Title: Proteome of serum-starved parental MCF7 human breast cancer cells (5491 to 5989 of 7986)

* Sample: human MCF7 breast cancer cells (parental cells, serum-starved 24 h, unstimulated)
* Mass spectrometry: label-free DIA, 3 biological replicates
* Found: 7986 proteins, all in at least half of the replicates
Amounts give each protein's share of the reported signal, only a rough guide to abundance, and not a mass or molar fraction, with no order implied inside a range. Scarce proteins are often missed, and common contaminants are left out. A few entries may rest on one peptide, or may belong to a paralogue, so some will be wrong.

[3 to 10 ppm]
* ABCG2, Broad substrate specificity ATP-binding cassette transporter ABCG2
* ABHD17B, Alpha/beta hydrolase domain-containing protein 17B
* ABL2, Tyrosine-protein kinase ABL2
* ABLIM1, Actin-binding LIM protein 1
* ACAD11, Acyl-CoA dehydrogenase family member 11
* ACTR5, Actin-related protein 5
* ADAM9, Disintegrin and metalloproteinase domain-containing protein 9
* ADARB1, Double-stranded RNA-specific editase 1
* ADAT3, Probable inactive tRNA-specific adenosine deaminase-like protein 3
* ADD3, Gamma-adducin
* ADGRG1, Adhesion G-protein coupled receptor G1
* ADNP2, Activity-dependent neuroprotector homeobox protein 2
* ADSS1, Adenylosuccinate synthetase isozyme 1
* AGGF1, Angiogenic factor with G patch and FHA domains 1
* ALDH1L2, Mitochondrial 10-formyltetrahydrofolate dehydrogenase
* ALKBH1, Nucleic acid dioxygenase ALKBH1
* ALKBH6, Probable RNA/DNA demethylase ALKBH6
* AMMECR1, Nuclear protein AMMECR1
* ANGEL1, Protein angel homolog 1
* AP3S2, AP-3 complex subunit sigma-2
* AP4B1, AP-4 complex subunit beta-1
* AP5M1, AP-5 complex subunit mu-1
* AP5S1, AP-5 complex subunit sigma-1
* APAF1, Apoptotic protease-activating factor 1
* APH1A, Gamma-secretase subunit APH-1A
* APTX, Aprataxin
* ARB2A, Cotranscriptional regulator ARB2A
* AREG, Amphiregulin
* ARHGAP10, Rho GTPase-activating protein 10
* ARID4A, AT-rich interactive domain-containing protein 4A
* ARMCX2, Armadillo repeat-containing X-linked protein 2
* ARPIN, Arpin
* ATAD2B, ATPase family AAA domain-containing protein 2B
* ATF2, Cyclic AMP-dependent transcription factor ATF-2
* ATG13, Autophagy-related protein 13
* ATG4A, Cysteine protease ATG4A
* ATP11C, Phospholipid-transporting ATPase IG
* ATP2C2, Calcium-transporting ATPase type 2C member 2
* ATRN, Attractin
* AVPI1, Arginine vasopressin-induced protein 1
* B3GALNT1, UDP-GalNAc:beta-1,3-N-acetylgalactosaminyltransferase 1
* B4GALT7, Beta-1,4-galactosyltransferase 7
* BBX, HMG box transcription factor BBX
* BGN, Biglycan
* BLTP3A, Bridge-like lipid transfer protein family member 3A
* BRMS1, Breast cancer metastasis-suppressor 1
* BRMS1L, Breast cancer metastasis-suppressor 1-like protein
* BRPF1, Peregrin
* BSPRY, B box and SPRY domain-containing protein
* BTD, Biotinidase
* BTN2A1, Butyrophilin subfamily 2 member A1
* BUB1B, Mitotic checkpoint serine/threonine-protein kinase BUB1 beta
* BUD13, BUD13 homolog
* C18orf32, UPF0729 protein C18orf32
* C1orf52, UPF0690 protein C1orf52
* C2CD2L, Phospholipid transfer protein C2CD2L
* C2CD3, C2 domain-containing protein 3
* C3orf38, Uncharacterized protein C3orf38
* C6orf120, UPF0669 protein C6orf120
* CA5B, Carbonic anhydrase 5B, mitochondrial
* CAB39L, Calcium-binding protein 39-like
* CACTIN, Splicing factor Cactin
* CAMSAP1, Calmodulin-regulated spectrin-associated protein 1
* CARNMT1, Carnosine N-methyltransferase
* CASTOR2, Cytosolic arginine sensor for mTORC1 subunit 2
* CBX2, Chromobox protein homolog 2
* CCDC167, Coiled-coil domain-containing protein 167
* CCDC186, Coiled-coil domain-containing protein 186
* CCDC88C, Protein Daple
* CCNB2, G2/mitotic-specific cyclin-B2
* CD58, Lymphocyte function-associated antigen 3
* CDC20, Cell division cycle protein 20 homolog
* CDC42EP2, Cdc42 effector protein 2
* CDC42SE1, CDC42 small effector protein 1
* CDC42SE2, CDC42 small effector protein 2
* CDK18, Cyclin-dependent kinase 18
* CDK5RAP1, Mitochondrial tRNA methylthiotransferase CDK5RAP1
* CDS2, Phosphatidate cytidylyltransferase 2
* CDT1, DNA replication factor Cdt1
* CENPS, Centromere protein S
* CEP170B, Centrosomal protein of 170 kDa protein B
* CES1, Liver carboxylesterase 1
* CHPT1, Cholinephosphotransferase 1
* CHST14, Carbohydrate sulfotransferase 14
* CHSY1, Chondroitin sulfate synthase 1
* CIZ1, Cip1-interacting zinc finger protein
* CLASRP, CLK4-associating serine/arginine rich protein
* CMIP, C-Maf-inducing protein
* CMTR2, Cap-specific mRNA (nucleoside-2'-O-)-methyltransferase 2
* CNPY4, Protein canopy homolog 4
* COL12A1, Collagen alpha-1(XII) chain
* COX16, Cytochrome c oxidase assembly protein COX16 homolog, mitochondrial
* COX7B, Cytochrome c oxidase subunit 7B, mitochondrial
* CPPED1, Serine/threonine-protein phosphatase CPPED1
* CPS1, Carbamoyl-phosphate synthase [ammonia], mitochondrial
* CPTP, Ceramide-1-phosphate transfer protein
* CREBBP, CREB-binding protein
* CRLF3, Cytokine receptor-like factor 3
* CROT, Peroxisomal carnitine O-octanoyltransferase
* CTDSP1, Carboxy-terminal domain RNA polymerase II polypeptide A small phosphatase 1
* CWC25, Pre-mRNA-splicing factor CWC25 homolog
* CYB561D2, Transmembrane reductase CYB561D2
* CYTH1, Cytohesin-1
* DCP1B, mRNA-decapping enzyme 1B
* DEGS2, Sphingolipid delta(4)-desaturase/C4-monooxygenase DES2
* DENND10, DENN domain-containing protein 10
* DENND11, DENN domain-containing protein 11
* DENND6A, Protein DENND6A
* DGKE, Diacylglycerol kinase epsilon
* DGUOK, Deoxyguanosine kinase, mitochondrial
* DIP2C, Disco-interacting protein 2 homolog C
* DNAAF2, Protein kintoun
* DNAJC12, DnaJ homolog subfamily C member 12
* DNMT3B, DNA (cytosine-5)-methyltransferase 3B
* DNTTIP2, Deoxynucleotidyltransferase terminal-interacting protein 2
* DOK7, Protein Dok-7
* DPP8, Dipeptidyl peptidase 8
* DPY19L1, Protein C-mannosyl-transferase DPY19L1
* DPY19L4, Probable C-mannosyltransferase DPY19L4
* DTX3L, E3 ubiquitin-protein ligase DTX3L
* DUSP22, Dual specificity protein phosphatase 22
* ECT2, Protein ECT2
* EDEM2, ER degradation-enhancing alpha-mannosidase-like protein 2
* EDRF1, Erythroid differentiation-related factor 1
* EEF1AKMT4, EEF1A lysine methyltransferase 4
* EGLN1, Egl nine homolog 1
* EHBP1, EH domain-binding protein 1
* EIF2AK3, Eukaryotic translation initiation factor 2-alpha kinase 3
* EIF4EBP2, Eukaryotic translation initiation factor 4E-binding protein 2
* EIF5A2, Eukaryotic translation initiation factor 5A-2
* ELMO2, Engulfment and cell motility protein 2
* EMB, Embigin
* EMC9, ER membrane protein complex subunit 9
* ENGASE, Cytosolic endo-beta-N-acetylglucosaminidase
* ENO2, Gamma-enolase
* ENPP4, Bis(5'-adenosyl)-triphosphatase ENPP4
* EPC1, Enhancer of polycomb homolog 1
* EPHA1, Ephrin type-A receptor 1
* ERBB3, Receptor tyrosine-protein kinase erbB-3
* ERCC1, DNA excision repair protein ERCC-1
* ESS2, Splicing factor ESS-2 homolog
* FAM111B, Serine protease FAM111B
* FAM117B, Protein FAM117B
* FAM118A, Protein FAM118A
* FAM168A, Protein FAM168A
* FAM3A, Protein FAM3A
* FAM83D, Protein FAM83D
* FAM83G, Protein FAM83G
* FANCA, Fanconi anemia group A protein
* FBXL17, F-box/LRR-repeat protein 17
* FBXL19, F-box/LRR-repeat protein 19
* FBXO2, F-box only protein 2
* FCF1, rRNA-processing protein FCF1 homolog
* FDX2, Ferredoxin-2, mitochondrial
* FEM1B, Protein fem-1 homolog B
* FEZ2, Fasciculation and elongation protein zeta-2
* FGD4, FYVE, RhoGEF and PH domain-containing protein 4
* FHIT, Bis(5'-adenosyl)-triphosphatase
* FPGS, Folylpolyglutamate synthase, mitochondrial
* FRA10AC1, Protein FRA10AC1
* FTL, Ferritin light chain
* FUT11, GDP-fucose protein O-fucosyltransferase 4
* FUT8, Alpha-(1,6)-fucosyltransferase
* FYCO1, FYVE and coiled-coil domain-containing protein 1
* GALNT1, Polypeptide N-acetylgalactosaminyltransferase 1
* GALNT14, Polypeptide N-acetylgalactosaminyltransferase 14
* GALNT4, Polypeptide N-acetylgalactosaminyltransferase 4
* GALT, Galactose-1-phosphate uridylyltransferase
* GATM, Glycine amidinotransferase, mitochondrial
* GCC2, GRIP and coiled-coil domain-containing protein 2
* GDAP1, Ganglioside-induced differentiation-associated protein 1
* GGT6, Glutathione hydrolase 6
* GNE, Bifunctional UDP-N-acetylglucosamine 2-epimerase/N-acetylmannosamine kinase
* GNPTG, N-acetylglucosamine-1-phosphotransferase subunit gamma
* GORASP1, Golgi reassembly-stacking protein 1
* GPN3, GPN-loop GTPase 3
* GPSM2, G-protein-signaling modulator 2
* H3C1, Histone H3.1
* H3C15, Histone H3.2
* H6PD, GDH/6PGL endoplasmic bifunctional protein
* HAGHL, Hydroxyacylglutathione hydrolase-like protein
* HELZ, Probable helicase with zinc finger domain
* HENMT1, Small RNA 2'-O-methyltransferase
* HMGXB4, HMG domain-containing protein 4
* HMMR, Hyaluronan mediated motility receptor
* HOMEZ, Homeobox and leucine zipper protein Homez
* HPS3, BLOC-2 complex member HPS3
* ICMT, Protein-S-isoprenylcysteine O-methyltransferase
* IDUA, Alpha-L-iduronidase
* IFIH1, Interferon-induced helicase C domain-containing protein 1
* IFT52, Intraflagellar transport protein 52 homolog
* IFT74, Intraflagellar transport protein 74 homolog
* ING2, Inhibitor of growth protein 2
* ING5, Inhibitor of growth protein 5
* INO80B, INO80 complex subunit B
* INO80C, INO80 complex subunit C
* IRAK1, Interleukin-1 receptor-associated kinase 1
* IRAK4, Interleukin-1 receptor-associated kinase 4
* IRX5, Iroquois-class homeodomain protein IRX-5
* ITPR1, Inositol 1,4,5-trisphosphate-gated calcium channel ITPR1
* ITSN1, Intersectin-1
* JAK1, Tyrosine-protein kinase JAK1
* JARID2, Protein Jumonji
* JMY, Junction-mediating and -regulatory protein
* JOSD2, Josephin-2
* KANSL2, KAT8 regulatory NSL complex subunit 2
* KATNA1, Katanin p60 ATPase-containing subunit A1
* KATNB1, Katanin p80 WD40 repeat-containing subunit B1
* KCTD10, BTB/POZ domain-containing adapter for CUL3-mediated RhoA degradation protein 3
* KCTD5, BTB/POZ domain-containing protein KCTD5
* KDM2B, Lysine-specific demethylase 2B
* KDM4B, Lysine-specific demethylase 4B
* KIF20A, Kinesin-like protein KIF20A
* KIF21A, Kinesin-like protein KIF21A
* KITLG, Kit ligand
* KLHL22, Kelch-like protein 22
* KYAT1, Kynurenine--oxoglutarate transaminase 1
* LAMA5, Laminin subunit alpha-5
* LATS1, Serine/threonine-protein kinase LATS1
* LDAF1, Lipid droplet assembly factor 1
* LGALS8, Galectin-8
* LIN54, Protein lin-54 homolog
* LMF1, Lipase maturation factor 1
* LMNTD2, Lamin tail domain-containing protein 2
* LMOD1, Leiomodin-1
* LPIN2, Phosphatidate phosphatase LPIN2
* LPIN3, Phosphatidate phosphatase LPIN3
* LRIF1, Ligand-dependent nuclear receptor-interacting factor 1
* LRRC8A, Volume-regulated anion channel subunit LRRC8A
* LSM14A, Protein LSM14 homolog A
* MACO1, Macoilin
* MAF1, Repressor of RNA polymerase III transcription MAF1 homolog
* MAGI3, Membrane-associated guanylate kinase, WW and PDZ domain-containing protein 3
* MAML1, Mastermind-like protein 1
* MAP3K4, Mitogen-activated protein kinase kinase kinase 4
* MAP4K3, Mitogen-activated protein kinase kinase kinase kinase 3
* MAP7D3, MAP7 domain-containing protein 3
* MASTL, Serine/threonine-protein kinase greatwall
* MAU2, MAU2 chromatid cohesion factor homolog
* MCRIP2, MAPK regulated corepressor interacting protein 2
* MCRS1, Microspherule protein 1
* MCUB, Calcium uniporter regulatory subunit MCUb, mitochondrial
* MECP2, Methyl-CpG-binding protein 2
* MED21, Mediator of RNA polymerase II transcription subunit 21
* MED25, Mediator of RNA polymerase II transcription subunit 25
* MED28, Mediator of RNA polymerase II transcription subunit 28
* MED31, Mediator of RNA polymerase II transcription subunit 31
* MEF2D, Myocyte-specific enhancer factor 2D
* MGA, MAX gene-associated protein
* MGAT4B, Alpha-1,3-mannosyl-glycoprotein 4-beta-N-acetylglucosaminyltransferase B
* MICALL2, MICAL-like protein 2
* MIER1, Mesoderm induction early response protein 1
* MIS12, Protein MIS12 homolog
* MISP3, Uncharacterized protein MISP3
* MKNK1, MAP kinase-interacting serine/threonine-protein kinase 1
* MLLT11, Protein AF1q
* MPC1, Mitochondrial pyruvate carrier 1
* MPDZ, Multiple PDZ domain protein
* MPLKIP, M-phase-specific PLK1-interacting protein
* MPP2, MAGUK p55 subfamily member 2
* MRNIP, MRN complex-interacting protein
* MSL1, Male-specific lethal 1 homolog
* MTMR10, Myotubularin-related protein 10
* MTMR9, Myotubularin-related protein 9
* MYH11, Myosin-11
* MYL6B, Myosin light chain 6B
* MYO5B, Unconventional myosin-Vb
* MYO9B, Unconventional myosin-IXb
* NAGPA, N-acetylglucosamine-1-phosphodiester alpha-N-acetylglucosaminidase
* NCK2, Cytoplasmic protein NCK2
* NCOA6, Nuclear receptor coactivator 6
* NDOR1, NADPH-dependent diflavin oxidoreductase 1
* NDUFAF8, NADH dehydrogenase [ubiquinone] 1 alpha subcomplex assembly factor 8
* NDUFB2, NADH dehydrogenase [ubiquinone] 1 beta subcomplex subunit 2, mitochondrial
* NDUFC1, NADH dehydrogenase [ubiquinone] 1 subunit C1, mitochondrial
* NEBL, Nebulette
* NEDD4L, E3 ubiquitin-protein ligase NEDD4-like
* NEK3, Serine/threonine-protein kinase Nek3
* NFRKB, Nuclear factor related to kappa-B-binding protein
* NHSL1, NHS-like protein 1
* NOTCH3, Neurogenic locus notch homolog protein 3
* NPRL3, GATOR1 complex protein NPRL3
* NQO2, Ribosyldihydronicotinamide dehydrogenase [quinone]
* NSD1, Histone-lysine N-methyltransferase, H3 lysine-36 specific
* NSD3, Histone-lysine N-methyltransferase NSD3
* NUDT18, 8-oxo-dGDP phosphatase NUDT18
* OGDHL, 2-oxoglutarate dehydrogenase-like, mitochondrial
* OMA1, Metalloendopeptidase OMA1, mitochondrial
* OSBPL5, Oxysterol-binding protein-related protein 5
* PAAT, ATPase PAAT
* PARP10, Protein mono-ADP-ribosyltransferase PARP10
* PARP12, Protein mono-ADP-ribosyltransferase PARP12
* PARP14, Protein mono-ADP-ribosyltransferase PARP14
* PARP4, Protein mono-ADP-ribosyltransferase PARP4
* PAXIP1, PAX-interacting protein 1
* PBLD, Phenazine biosynthesis-like domain-containing protein
* PCMTD1, Protein-L-isoaspartate O-methyltransferase domain-containing protein 1
* PCMTD2, Protein-L-isoaspartate O-methyltransferase domain-containing protein 2
* PCNT, Pericentrin
* PCTP, Phosphatidylcholine transfer protein
* PGR, Progesterone receptor
* PHACTR2, Phosphatase and actin regulator 2
* PHF20L1, PHD finger protein 20-like protein 1
* PHRF1, PHD and RING finger domain-containing protein 1
* PIGH, Phosphatidylinositol N-acetylglucosaminyltransferase subunit H
* PIK3CB, Phosphatidylinositol 4,5-bisphosphate 3-kinase catalytic subunit beta isoform
* PINX1, PIN2/TERF1-interacting telomerase inhibitor 1
* PIP4K2B, Phosphatidylinositol 5-phosphate 4-kinase type-2 beta
* PLBD1, Phospholipase B-like 1
* PLCH1, 1-phosphatidylinositol 4,5-bisphosphate phosphodiesterase eta-1
* PLEKHG3, Pleckstrin homology domain-containing family G member 3
* PLSCR3, Phospholipid scramblase 3
* PNKD, Probable thioesterase PNKD
* PNMA1, Paraneoplastic antigen Ma1
* POLB, DNA polymerase beta
* POLR2M, DNA-directed RNA polymerase II subunit GRINL1A
* POLR3G, DNA-directed RNA polymerase III subunit RPC7
* POLRMT, DNA-directed RNA polymerase, mitochondrial
* POP5, Ribonuclease P/MRP protein subunit POP5
* PPFIA3, Liprin-alpha-3
* PPP1R13B, Apoptosis-stimulating of p53 protein 1
* PPP1R21, Protein phosphatase 1 regulatory subunit 21
* PPP2CB, Serine/threonine-protein phosphatase 2A catalytic subunit beta isoform
* PPP6R2, Serine/threonine-protein phosphatase 6 regulatory subunit 2
* PRMT7, Protein arginine N-methyltransferase 7
* PROM2, Prominin-2
* PROSER1, Proline and serine-rich protein 1
* PRR11, Proline-rich protein 11
* PRR12, Proline-rich protein 12
* PRTFDC1, Phosphoribosyltransferase domain-containing protein 1
* PSTPIP2, Proline-serine-threonine phosphatase-interacting protein 2
* PTAR1, Protein prenyltransferase alpha subunit repeat-containing protein 1
* PTPRA, Receptor-type tyrosine-protein phosphatase alpha
* PTTG1IP, Pituitary tumor-transforming gene 1 protein-interacting protein
* PUS7L, Pseudouridylate synthase PUS7L
* PXDN, Peroxidasin homolog
* Q6ZSR9, Uncharacterized protein FLJ45252
* RAB24, Ras-related protein Rab-24
* RAB2B, Ras-related protein Rab-2B
* RAB3IP, Rab-3A-interacting protein
* RAB6B, Ras-related protein Rab-6B
* RAD51AP1, RAD51-associated protein 1
* RAD9A, Cell cycle checkpoint control protein RAD9A
* RALBP1, RalA-binding protein 1
* RANBP6, Ran-binding protein 6
* RAP1B, Ras-related protein Rap-1b
* RAPGEF6, Rap guanine nucleotide exchange factor 6
* RBBP6, E3 ubiquitin-protein ligase RBBP6
* RBCK1, RanBP-type and C3HC4-type zinc finger-containing protein 1
* RBM38, RNA-binding protein 38
* RBM7, RNA-binding protein 7
* RBPMS, RNA-binding protein with multiple splicing
* RECQL4, ATP-dependent DNA helicase Q4
* REEP3, Receptor expression-enhancing protein 3
* RERG, Ras-related and estrogen-regulated growth inhibitor
* RETREG2, Reticulophagy regulator 2
* RGS12, Regulator of G-protein signaling 12
* RICTOR, Rapamycin-insensitive companion of mTOR
* RIOK1, Serine/threonine-protein kinase RIO1
* RIOK3, Serine/threonine-protein kinase RIO3
* RIPK2, Receptor-interacting serine/threonine-protein kinase 2
* RLIG1, RNA ligase 1
* RNF167, E3 ubiquitin-protein ligase RNF167
* RNF214, RING finger protein 214
* RNPC3, RNA-binding region-containing protein 3
* RPAIN, RPA-interacting protein
* RRAGC, Ras-related GTP-binding protein C
* RUFY2, RUN and FYVE domain-containing protein 2
* RWDD2B, RWD domain-containing protein 2B
* RYBP, RING1 and YY1-binding protein
* SAP30L, Histone deacetylase complex subunit SAP30L
* SAPCD2, Suppressor APC domain-containing protein 2
* SEC14L2, SEC14-like protein 2
* SEC14L4, SEC14-like protein 4
* SECISBP2, Selenocysteine insertion sequence-binding protein 2
* SELENOH, Selenoprotein H
* SEPTIN5, Septin-5
* SERINC1, Serine incorporator 1
* SGK3, Serine/threonine-protein kinase Sgk3
* SIDT2, SID1 transmembrane family member 2
* SINHCAF, SIN3-HDAC complex-associated factor
* SIRT6, NAD-dependent protein deacylase sirtuin-6
* SKA2, Spindle and kinetochore-associated protein 2
* SLC19A1, Reduced folate transporter
* SLC25A32, Solute carrier family 25 member 32
* SLC29A2, Equilibrative nucleoside transporter 2
* SLC35E1, Solute carrier family 35 member E1
* SLC35F6, Solute carrier family 35 member F6
* SLC4A7, Sodium bicarbonate cotransporter 3
* SLC9A1, Sodium/hydrogen exchanger 1
* SLC9A6, Sodium/hydrogen exchanger 6
* SMARCAD1, SWI/SNF-related matrix-associated actin-dependent regulator of chromatin subfamily A containing DEAD/H box 1
* SMDT1, Essential MCU regulator, mitochondrial
* SMG7, Nonsense-mediated mRNA decay factor SMG7
* SMIM11, Small integral membrane protein 11
* SMTN, Smoothelin
* SMYD4, Protein-lysine N-methyltransferase SMYD4
* SNAPC4, snRNA-activating protein complex subunit 4
* SNX7, Sorting nexin-7
* SORBS3, Vinexin
* SPICE1, Spindle and centriole-associated protein 1
* SREBF1, Sterol regulatory element-binding protein 1
* STARD4, StAR-related lipid transfer protein 4
* STBD1, Starch-binding domain-containing protein 1
* STXBP4, Syntaxin-binding protein 4
* SUMO3, Small ubiquitin-related modifier 3
* SUPT7L, STAGA complex 65 subunit gamma
* SYS1, Protein SYS1 homolog
* SYT1, Synaptotagmin-1
* TAB2, TGF-beta-activated kinase 1 and MAP3K7-binding protein 2
* TAFAZZIN, Tafazzin
* TANGO2, Transport and Golgi organization protein 2 homolog
* TASOR2, Protein TASOR 2
* TBCEL, Tubulin-specific chaperone cofactor E-like protein
* TBPL1, TATA box-binding protein-like 1
* TCF20, Transcription factor 20
* TDRD7, Tudor domain-containing protein 7
* TECPR2, Tectonin beta-propeller repeat-containing protein 2
* TENT4B, Terminal nucleotidyltransferase 4B
* TEPSIN, AP-4 complex accessory subunit Tepsin
* TEX30, Testis-expressed protein 30
* TFAP4, Transcription factor AP-4
* TFDP1, Transcription factor Dp-1
* TIPIN, TIMELESS-interacting protein
* TLCD1, TLC domain-containing protein 1
* TLK1, Serine/threonine-protein kinase tousled-like 1
* TMEM102, Transmembrane protein 102
* TMEM106B, Transmembrane protein 106B
* TMEM123, Porimin
* TMEM131, Transmembrane protein 131
* TMEM164, Transmembrane protein 164
* TMEM167B, Protein kish-B
* TMEM181, Transmembrane protein 181
* TMEM230, Transmembrane protein 230
* TMEM254, Transmembrane protein 254
* TMEM30B, Cell cycle control protein 50B
* TMEM41A, Transmembrane protein 41A
* TMEM63A, Mechanosensitive cation channel TMEM63A
* TMEM87B, Transmembrane protein 87B
* TMF1, TATA element modulatory factor
* TMPRSS9, Transmembrane protease serine 9
* TNFAIP8, Tumor necrosis factor alpha-induced protein 8
* TNK2, Activated CDC42 kinase 1
* TOP3B, DNA topoisomerase 3-beta-1
* TP53BP2, Apoptosis-stimulating of p53 protein 2
* TRAM1, Translocating chain-associated membrane protein 1
* TRIM11, E3 ubiquitin-protein ligase TRIM11
* TRIM21, E3 ubiquitin-protein ligase TRIM21
* TRIM27, Zinc finger protein RFP
* TRIM37, E3 ubiquitin-protein ligase TRIM37
* TRMT11, tRNA (guanine(10)-N(2))-methyltransferase TRMT11
* TRPT1, tRNA 2'-phosphotransferase 1
* TRUB2, Pseudouridylate synthase TRUB2, mitochondrial
* TSEN2, tRNA-splicing endonuclease subunit Sen2
* TSKU, Tsukushi
* TSPAN4, Tetraspanin-4
* TTK, Dual specificity protein kinase TTK
* TTL, Tubulin--tyrosine ligase
* TUBGCP4, Gamma-tubulin complex component 4
* TUT1, Speckle targeted PIP5K1A-regulated poly(A) polymerase
* TWNK, Twinkle mtDNA helicase
* TYK2, Non-receptor tyrosine-protein kinase TYK2
* UBE2J2, Ubiquitin-conjugating enzyme E2 J2
* UBP1, Upstream-binding protein 1
* UBR3, E3 ubiquitin-protein ligase UBR3
* UQCC6, Ubiquinol-cytochrome c reductase complex assembly factor 6
* UQCR11, Cytochrome b-c1 complex subunit 10
* URGCP, Up-regulator of cell proliferation
* USP30, Ubiquitin carboxyl-terminal hydrolase 30
* UVRAG, UV radiation resistance-associated gene protein
* UXS1, UDP-glucuronic acid decarboxylase 1
* VPS35L, VPS35 endosomal protein-sorting factor-like
* VPS50, Syndetin
* VRK2, Serine/threonine-protein kinase VRK2
* WDR24, GATOR2 complex protein WDR24
* WDR37, WD repeat-containing protein 37
* WDR81, WD repeat-containing protein 81
* WRN, Bifunctional 3'-5' exonuclease/ATP-dependent helicase WRN
* WWC3, Protein WWC3
* WWP2, NEDD4-like E3 ubiquitin-protein ligase WWP2
* YBEY, Endoribonuclease YbeY
* YEATS2, YEATS domain-containing protein 2
* YIPF2, Protein YIPF2
* ZBTB1, Zinc finger and BTB domain-containing protein 1
* ZBTB47, Zinc finger and BTB domain-containing protein 47
* ZER1, Protein zer-1 homolog
* ZFC3H1, Zinc finger C3H1 domain-containing protein
* ZHX1, Zinc fingers and homeoboxes protein 1
* ZHX3, Zinc fingers and homeoboxes protein 3
* ZKSCAN1, Zinc finger protein with KRAB and SCAN domains 1
* ZMYND11, Zinc finger MYND domain-containing protein 11
* ZNF24, Zinc finger protein 24
* ZNF316, Zinc finger protein 316
* ZNF384, Zinc finger protein 384
* ZNF511, Zinc finger protein 511
* ZNF512, Zinc finger protein 512
* ZNF579, Zinc finger protein 579
* ZNFX1, NFX1-type zinc finger-containing protein 1
* ZNHIT6, Box C/D snoRNA protein 1